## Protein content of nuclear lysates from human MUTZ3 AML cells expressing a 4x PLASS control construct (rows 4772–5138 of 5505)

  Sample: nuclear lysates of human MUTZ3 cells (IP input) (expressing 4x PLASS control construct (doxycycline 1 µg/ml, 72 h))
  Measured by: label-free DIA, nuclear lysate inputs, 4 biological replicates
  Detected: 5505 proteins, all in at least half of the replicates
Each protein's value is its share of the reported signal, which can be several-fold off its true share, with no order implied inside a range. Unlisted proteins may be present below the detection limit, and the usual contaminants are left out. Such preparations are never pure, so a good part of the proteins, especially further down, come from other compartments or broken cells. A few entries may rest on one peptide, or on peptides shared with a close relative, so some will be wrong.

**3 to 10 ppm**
  ANXA3, Annexin A3
  CDC7, Cell division cycle 7-related protein kinase
  CNOT3, CCR4-NOT transcription complex subunit 3
  COQ8B, Atypical kinase COQ8B, mitochondrial
  DDX60L, Probable ATP-dependent RNA helicase DDX60-like
  DENND6A, Protein DENND6A
  EEF2K, Eukaryotic elongation factor 2 kinase
  FERRY3, Ferry endosomal RAB5 effector complex subunit 3
  FOXJ2, Forkhead box protein J2
  GFI1, Zinc finger protein Gfi-1
  HERC6, Probable E3 ubiquitin-protein ligase HERC6
  IMPA1, Inositol monophosphatase 1
  KCNN4, Intermediate conductance calcium-activated potassium channel protein 4
  LHPP, Phospholysine phosphohistidine inorganic pyrophosphate phosphatase
  MYG1, MYG1 exonuclease
  NARS2, Asparaginyl-tRNA synthetase
  NDUFC1, NADH dehydrogenase [ubiquinone] 1 subunit C1, mitochondrial
  OSGEPL1, tRNA N6-adenosine threonylcarbamoyltransferase, mitochondrial
  RAC1, Ras-related C3 botulinum toxin substrate 1
  RAP2A, Ras-related protein Rap-2a
  SETMAR, Histone-lysine N-methyltransferase SETMAR
  TRAPPC8, Trafficking protein particle complex subunit 8
  USP9X, Ubiquitin carboxyl-terminal hydrolase 9X
  WASHC5, WASH complex subunit 5
  YARS1, Tyrosine--tRNA ligase, cytoplasmic

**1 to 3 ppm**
  AAMDC, Mth938 domain-containing protein
  ACYP2, Acylphosphatase-2
  ADPGK, ADP-dependent glucokinase
  AGPAT3, 1-acyl-sn-glycerol-3-phosphate acyltransferase gamma
  AK6, Adenylate kinase isoenzyme 6
  AKNA, Microtubule organization protein AKNA
  ALDH4A1, Delta-1-pyrroline-5-carboxylate dehydrogenase, mitochondrial
  AMMECR1, Nuclear protein AMMECR1
  ANKRD12, Ankyrin repeat domain-containing protein 12
  ANKRD29, Ankyrin repeat domain-containing protein 29
  ANKRD54, Ankyrin repeat domain-containing protein 54
  APOBEC3D, DNA dC->dU-editing enzyme APOBEC-3D
  ARHGAP11A, Rho GTPase-activating protein 11A
  ARHGAP26, Rho GTPase-activating protein 26
  ARHGEF18, Rho guanine nucleotide exchange factor 18
  ARMT1, Damage-control phosphatase ARMT1
  ASDURF, ASNSD1 upstream open reading frame protein
  ATP6V1H, V-type proton ATPase subunit H
  ATRIP, ATR-interacting protein
  ATXN3, Ataxin-3
  ATXN7L3B, Ataxin-7-like protein 3B
  AVEN, Cell death regulator Aven
  BACH1, Transcription regulator protein BACH1
  BATF, Basic leucine zipper transcriptional factor ATF-like
  BCKDHB, 2-oxoisovalerate dehydrogenase subunit beta, mitochondrial
  BCL10, B-cell lymphoma/leukemia 10
  BCL2, Apoptosis regulator Bcl-2
  BPNT2, Golgi-resident adenosine 3',5'-bisphosphate 3'-phosphatase
  CACNA1S, Voltage-dependent L-type calcium channel subunit alpha-1S
  CACUL1, CDK2-associated and cullin domain-containing protein 1
  CASP7, Caspase-7
  CBX1, Chromobox protein homolog 1
  CCDC127, Coiled-coil domain-containing protein 127
  CCDC73, Coiled-coil domain-containing protein 73
  CCDC82, Coiled-coil domain-containing protein 82
  CDCA2, Cell division cycle-associated protein 2
  CDK5RAP1, Mitochondrial tRNA methylthiotransferase CDK5RAP1
  CDKN2A, Cyclin-dependent kinase inhibitor 2A
  CEACAM4, Cell adhesion molecule CEACAM4
  CENPQ, Centromere protein Q
  CEP192, Centrosomal protein of 192 kDa
  CEP44, Centrosomal protein of 44 kDa
  CHORDC1, Cysteine and histidine-rich domain-containing protein 1
  CLDND1, Isoform of Q9NY35, Claudin domain-containing protein 1
  CLK2, Dual specificity protein kinase CLK2
  CNNM3, Metal transporter CNNM3
  CNOT10, CCR4-NOT transcription complex subunit 10
  CNTROB, Centrobin
  COMMD10, COMM domain-containing protein 10
  COQ9, Ubiquinone biosynthesis protein COQ9, mitochondrial
  COX11, Cytochrome c oxidase assembly protein COX11, mitochondrial
  COX17, Cytochrome c oxidase copper chaperone
  CSNK1G2, Casein kinase I isoform gamma-2
  DCAF13, DDB1- and CUL4-associated factor 13
  DDA1, DET1- and DDB1-associated protein 1
  DGKQ, Diacylglycerol kinase theta
  DHFR, Dihydrofolate reductase
  DHTKD1, 2-oxoadipate dehydrogenase complex component E1
  DIPK2A, Divergent protein kinase domain 2A
  DMAC2L, ATP synthase subunit s, mitochondrial
  DNAAF5, Dynein axonemal assembly factor 5
  DNAJC16, DnaJ homolog subfamily C member 16
  DPAGT1, UDP-N-acetylglucosamine--dolichyl-phosphate N-acetylglucosaminephosphotransferase
  DRG2, Developmentally-regulated GTP-binding protein 2
  DSG2, Desmoglein-2
  DUSP11, RNA/RNP complex-1-interacting phosphatase
  EEPD1, Endonuclease/exonuclease/phosphatase family domain-containing protein 1
  EFR3A, Protein EFR3 homolog A
  EMC10, ER membrane protein complex subunit 10
  EP400P1, Putative EP400-like protein
  EPS15, Epidermal growth factor receptor substrate 15
  EPS8, Epidermal growth factor receptor kinase substrate 8
  ERGIC2, Endoplasmic reticulum-Golgi intermediate compartment protein 2
  ETFRF1, Electron transfer flavoprotein regulatory factor 1
  ETV3, ETS translocation variant 3
  EVPLL, Envoplakin-like protein
  EXD2, Exonuclease 3'-5' domain-containing protein 2
  EXOC6B, Exocyst complex component 6B
  FBLN1, Fibulin-1
  FBN2, Fibrillin-2
  FBXL6, F-box/LRR-repeat protein 6
  FMC1, Protein FMC1 homolog
  FOSL2, Fos-related antigen 2
  FSD1L, FSD1-like protein
  FXN, Frataxin, mitochondrial
  GAA, Lysosomal alpha-glucosidase
  GAK, Cyclin-G-associated kinase
  GCFC2, Intron Large complex component GCFC2
  GCLM, Glutamate--cysteine ligase regulatory subunit
  GFM2, Ribosome-releasing factor 2, mitochondrial
  GIPC1, PDZ domain-containing protein GIPC1
  GLA, Alpha-galactosidase A
  GMDS, GDP-mannose 4,6 dehydratase
  GOPC, Golgi-associated PDZ and coiled-coil motif-containing protein
  GPRC5D, G-protein coupled receptor family C group 5 member D
  GSTZ1, Isoform of O43708, Maleylacetoacetate isomerase
  HACL1, 2-hydroxyacyl-CoA lyase 1
  HEMGN, Hemogen
  HERC4, Probable E3 ubiquitin-protein ligase HERC4
  HMGN3, High mobility group nucleosome-binding domain-containing protein 3
  HSBP1, Heat shock factor-binding protein 1
  IFT27, Intraflagellar transport protein 27 homolog
  INPP5B, Type II inositol 1,4,5-trisphosphate 5-phosphatase
  INPP5K, Inositol polyphosphate 5-phosphatase K
  IPO4, Importin-4
  IPO9, Importin-9
  ISOC2, Isochorismatase domain-containing protein 2
  ITGAM, Integrin alpha-M
  KAT2B, Histone acetyltransferase KAT2B
  KIAA0930, Uncharacterized protein KIAA0930
  KIAA1217, Sickle tail protein homolog
  KIAA2013, Uncharacterized protein KIAA2013
  KIDINS220, Isoform of Q9ULH0, Kinase D-interacting substrate of 220 kDa
  KLHL18, Kelch-like protein 18
  LAPTM5, Lysosomal-associated transmembrane protein 5
  LCK, Tyrosine-protein kinase Lck
  LDHD, Probable D-lactate dehydrogenase, mitochondrial
  LIG4, DNA ligase 4
  LMO2, Rhombotin-2
  LPP, Lipoma-preferred partner
  LRP5, Low-density lipoprotein receptor-related protein 5
  LRRC1, Leucine-rich repeat-containing protein 1
  LRSAM1, Isoform of Q6UWE0, E3 ubiquitin-protein ligase LRSAM1
  LSM11, U7 snRNA-associated Sm-like protein LSm11
  LYRM7, Complex III assembly factor LYRM7
  MBD1, Methyl-CpG-binding domain protein 1
  MCM3AP, Germinal-center associated nuclear protein
  MCM9, DNA helicase MCM9
  MCTS2, Malignant T-cell-amplified sequence 2
  METTL18, Histidine protein methyltransferase 1 homolog
  METTL2B, tRNA N(3)-cytidine methyltransferase METTL2B
  MGME1, Mitochondrial genome maintenance exonuclease 1
  MIA3, Transport and Golgi organization protein 1 homolog
  MMGT1, ER membrane protein complex subunit 5
  MPLKIP, M-phase-specific PLK1-interacting protein
  MRC2, C-type mannose receptor 2
  MTHFD2L, Bifunctional methylenetetrahydrofolate dehydrogenase/cyclohydrolase 2, mitochondrial
  MYBPC2, Myosin-binding protein C, fast-type
  MYH10, Myosin-10
  MYL6B, Myosin light chain 6B
  MZT2A, Mitotic-spindle organizing protein 2A
  NAA38, N-alpha-acetyltransferase 38, NatC auxiliary subunit
  NADK2, NAD kinase 2, mitochondrial
  NAGA, Alpha-N-acetylgalactosaminidase
  NAIF1, Nuclear apoptosis-inducing factor 1
  NCOA7, Nuclear receptor coactivator 7
  NFXL1, NF-X1-type zinc finger protein NFXL1
  NR1H2, Oxysterols receptor LXR-beta
  NSA2, Ribosome biogenesis protein NSA2 homolog
  NSMAF, Protein FAN
  NT5C2, Cytosolic purine 5'-nucleotidase
  NUBP2, Cytosolic Fe-S cluster assembly factor NUBP2
  NUCB1, Nucleobindin-1
  NUCB2, Nucleobindin-2
  NUDCD2, NudC domain-containing protein 2
  NUDT6, Nucleoside diphosphate-linked moiety X motif 6
  NUP42, Nucleoporin NUP42
  NVL, Nuclear valosin-containing protein-like
  OCC1, Overexpressed in colon carcinoma 1 protein
  OCRL, Inositol polyphosphate 5-phosphatase OCRL
  OGFOD3, 2-oxoglutarate and iron-dependent oxygenase domain-containing protein 3
  OSBPL9, Oxysterol-binding protein-related protein 9
  PALB2, Partner and localizer of BRCA2
  PAPPA2, Pappalysin-2
  PAPSS1, Bifunctional 3'-phosphoadenosine 5'-phosphosulfate synthase 1
  PARG, Poly(ADP-ribose) glycohydrolase
  PDE6D, Retinal rod rhodopsin-sensitive cGMP 3',5'-cyclic phosphodiesterase subunit delta
  PDRG1, p53 and DNA damage-regulated protein 1
  PEA15, Astrocytic phosphoprotein PEA-15
  PEPD, Xaa-Pro dipeptidase
  PEX13, Peroxisomal membrane protein PEX13
  PGP, Glycerol-3-phosphate phosphatase
  PHF1, PHD finger protein 1
  PIK3AP1, Phosphoinositide 3-kinase adapter protein 1
  PIK3R6, Phosphoinositide 3-kinase regulatory subunit 6
  PITPNA, Phosphatidylinositol transfer protein alpha isoform
  PKD1L2, Polycystin-1-like protein 2
  PLB1, Phospholipase B1, membrane-associated
  PLBD2, Putative phospholipase B-like 2
  PLEKHF1, Pleckstrin homology domain-containing family F member 1
  PLEKHG5, Pleckstrin homology domain-containing family G member 5
  PLPP6, Polyisoprenoid diphosphate/phosphate phosphohydrolase PLPP6
  PNPO, Pyridoxine-5'-phosphate oxidase
  POGK, Pogo transposable element with KRAB domain
  POLA2, DNA polymerase alpha subunit B
  POLE2, DNA polymerase epsilon subunit 2
  POLL, DNA polymerase lambda
  PPP6R3, Serine/threonine-protein phosphatase 6 regulatory subunit 3
  PREP, Prolyl endopeptidase
  PRKCI/PRKCZ, Protein kinase C iota type
  PROCR, Endothelial protein C receptor
  PRR14L, Protein PRR14L
  PRRC1, Protein PRRC1
  PTEN, Phosphatidylinositol 3,4,5-trisphosphate 3-phosphatase and dual-specificity protein phosphatase PTEN
  PTER, N-acetyltaurine hydrolase
  PTP4A2, Protein tyrosine phosphatase type IVA 2
  PTPN18, Tyrosine-protein phosphatase non-receptor type 18
  PTPRM, Receptor-type tyrosine-protein phosphatase mu
  PURB, Transcriptional regulator protein Pur-beta
  PUSL1, tRNA pseudouridine synthase-like 1
  RAB37, Ras-related protein Rab-37
  RAB3C, Ras-related protein Rab-3C
  RAD17, Cell cycle checkpoint protein RAD17
  RANGRF, Ran guanine nucleotide release factor
  RAP1GDS1, Rap1 GTPase-GDP dissociation stimulator 1
  RASA4B, Ras GTPase-activating protein 4B
  RASAL1, RasGAP-activating-like protein 1
  RASSF2, Ras association domain-containing protein 2
  RB1CC1, RB1-inducible coiled-coil protein 1
  RDH11, Retinol dehydrogenase 11
  RENBP, N-acylglucosamine 2-epimerase
  RGPD1, RANBP2-like and GRIP domain-containing protein 1
  RHEB, GTP-binding protein Rheb
  RIC8A, Chaperone Ric-8A
  RINT1, RAD50-interacting protein 1
  RIPK1, Receptor-interacting serine/threonine-protein kinase 1
  RIT1, GTP-binding protein Rit1
  RNASEH1, Ribonuclease H1
  RNF138, E3 ubiquitin-protein ligase RNF138
  RNF185, E3 ubiquitin-protein ligase RNF185
  RNF214, RING finger protein 214
  RPAP1, RNA polymerase II-associated protein 1
  RPAP2, Putative RNA polymerase II subunit B1 CTD phosphatase RPAP2
  RRM2B, Ribonucleoside-diphosphate reductase subunit M2 B
  RWDD2B, RWD domain-containing protein 2B
  S100A9, Protein S100-A9
  SAR1B, Small COPII coat GTPase SAR1B
  SCLT1, Sodium channel and clathrin linker 1
  SCOC, Short coiled-coil protein
  SESN1, Sestrin-1
  SETD5, Histone-lysine N-methyltransferase SETD5
  SFT2D2, Vesicle transport protein SFT2B
  SGTA, Small glutamine-rich tetratricopeptide repeat-containing protein alpha
  SH2D3C, SH2 domain-containing protein 3C
  SHC1, SHC-transforming protein 1
  SHCBP1, SHC SH2 domain-binding protein 1
  SIRT5, NAD-dependent protein deacylase sirtuin-5, mitochondrial
  SLAMF6, SLAM family member 6
  SLC16A10, Monocarboxylate transporter 10
  SLC30A5, Proton-coupled zinc antiporter SLC30A5
  SLC38A10, Solute carrier family 38 member 10
  SLC39A11, Zinc transporter ZIP11
  SLC39A9, Zinc transporter ZIP9
  SLC67A1, Solute carrier family 67 member A1
  SMAD1, Mothers against decapentaplegic homolog 1
  SMN1, Survival motor neuron protein
  SNAPC1, snRNA-activating protein complex subunit 1
  SPART, Spartin
  SPR, Sepiapterin reductase
  SPRYD4, SPRY domain-containing protein 4
  SRSF8, Serine/arginine-rich splicing factor 8
  SSTR2, Somatostatin receptor type 2
  ST3GAL4, CMP-N-acetylneuraminate-beta-galactosamide-alpha-2,3-sialyltransferase 4
  STAMBP, STAM-binding protein
  STAT5B, Signal transducer and activator of transcription 5B
  STK35, Serine/threonine-protein kinase 35
  STON2, Stonin-2
  STX2, Syntaxin-2
  STX3, Syntaxin-3
  SULT1A1/SULT1A2, Sulfotransferase 1A1
  SVIL, Supervillin
  SYNJ2, Synaptojanin-2
  TAF1A, TATA box-binding protein-associated factor RNA polymerase I subunit A
  TAF1D, TATA box-binding protein-associated factor RNA polymerase I subunit D
  TCAIM, T-cell activation inhibitor, mitochondrial
  TCF20, Transcription factor 20
  TDG, G/T mismatch-specific thymine DNA glycosylase
  TESC, Calcineurin B homologous protein 3
  TGFBRAP1, Transforming growth factor-beta receptor-associated protein 1
  THAP12, 52 kDa repressor of the inhibitor of the protein kinase
  THEMIS2, Protein THEMIS2
  THOP1, Thimet oligopeptidase
  TIMM10B, Mitochondrial import inner membrane translocase subunit Tim10 B
  TINF2, TERF1-interacting nuclear factor 2
  TMBIM1, Protein lifeguard 3
  TMED8, Protein TMED8
  TMEM123, Porimin
  TMEM164, Transmembrane protein 164
  TMEM167A, Protein kish-A
  TMEM196, Transmembrane protein 196
  TMEM30A, Cell cycle control protein 50A
  TMF1, TATA element modulatory factor
  TMPPE, Transmembrane protein with metallophosphoesterase domain
  TOR2A, Torsin-2A
  TPM1, Isoform of P09493, Tropomyosin alpha-1 chain
  TRAF3IP1, TRAF3-interacting protein 1
  TRAFD1, TRAF-type zinc finger domain-containing protein 1
  TRAM2, Translocating chain-associated membrane protein 2
  TRAPPC11, Trafficking protein particle complex subunit 11
  TRAPPC6A, Trafficking protein particle complex subunit 6A
  TRIM41, E3 ubiquitin-protein ligase TRIM41
  TRIM56, E3 ubiquitin-protein ligase TRIM56
  TRNT1, CCA tRNA nucleotidyltransferase 1, mitochondrial
  TRPT1, tRNA 2'-phosphotransferase 1
  TRUB2, Pseudouridylate synthase TRUB2, mitochondrial
  TSTD1, Thiosulfate:glutathione sulfurtransferase
  TTC14, Tetratricopeptide repeat protein 14
  TTC9C, Tetratricopeptide repeat protein 9C
  TUBA1C, Tubulin alpha-1C chain
  TUBA3C/TUBA3D, Tubulin alpha-3C chain
  TUBAL3, Tubulin alpha chain-like 3
  TUBB6, Tubulin beta-6 chain
  TUBGCP6, Gamma-tubulin complex component 6
  TXNRD2, Thioredoxin reductase 2, mitochondrial
  UBE2B, Ubiquitin-conjugating enzyme E2 B
  UBE2G1, Ubiquitin-conjugating enzyme E2 G1
  UBE2J2, Ubiquitin-conjugating enzyme E2 J2
  UBE2R2, Ubiquitin-conjugating enzyme E2 R2
  UBE3B, Ubiquitin-protein ligase E3B
  UBR7, Putative E3 ubiquitin-protein ligase UBR7
  UGP2, UTP--glucose-1-phosphate uridylyltransferase
  UNC13A, Protein unc-13 homolog A
  UPF3A, Regulator of nonsense transcripts 3A
  UQCC3, Ubiquinol-cytochrome-c reductase complex assembly factor 3
  UQCC6, Ubiquinol-cytochrome c reductase complex assembly factor 6
  USP28, Isoform of Q96RU2, Ubiquitin carboxyl-terminal hydrolase 28
  USP42, Ubiquitin carboxyl-terminal hydrolase 42
  USP46, Ubiquitin carboxyl-terminal hydrolase 46
  USP6NL, USP6 N-terminal-like protein
  UXS1, UDP-glucuronic acid decarboxylase 1
  VPS50, Syndetin
  WNK1, Serine/threonine-protein kinase WNK1
  WRAP73, WD repeat-containing protein WRAP73
  YAP1, Transcriptional coactivator YAP1
  YIF1B, Protein YIF1B
  YJU2B, Probable splicing factor YJU2B
  ZBTB21, Zinc finger and BTB domain-containing protein 21
  ZBTB3, Zinc finger and BTB domain-containing protein 3
  ZC3H8, Zinc finger CCCH domain-containing protein 8
  ZCCHC3, Zinc finger CCHC domain-containing protein 3
  ZDHHC17, Palmitoyltransferase ZDHHC17
  ZFX, Zinc finger X-chromosomal protein
  ZMYM1, Zinc finger MYM-type protein 1
  ZMYND11, Zinc finger MYND domain-containing protein 11
  ZNF189, Zinc finger protein 189
  ZNF319, Zinc finger protein 319
  ZNF33A, Zinc finger protein 33A
  ZNF407, Zinc finger protein 407
  ZNF579, Zinc finger protein 579
  ZNF623, Zinc finger protein 623
  ZSCAN2, Zinc finger and SCAN domain-containing protein 2
  ZWINT, Outer kinetochore KNL1 complex subunit ZWINT